== Schizosaccharomyces pombe pro1 (Probable gamma-glutamyl phosphate reductase) ==

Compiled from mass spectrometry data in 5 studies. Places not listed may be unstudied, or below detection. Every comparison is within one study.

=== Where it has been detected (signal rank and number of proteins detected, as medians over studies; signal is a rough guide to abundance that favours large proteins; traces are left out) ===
• cultured cells [no. 480 of 1800 (4 studies, 370 to 580)]

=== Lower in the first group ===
• phosphate-free medium for 8 h vs before starvation — Schizosaccharomyces pombe whole-cell lysates — 1.3-fold
• phosphate-free medium for 12 h vs before starvation — Schizosaccharomyces pombe whole-cell lysates — 1.3-fold
• phosphate-free medium for 24 h vs before starvation — Schizosaccharomyces pombe whole-cell lysates — 1.3-fold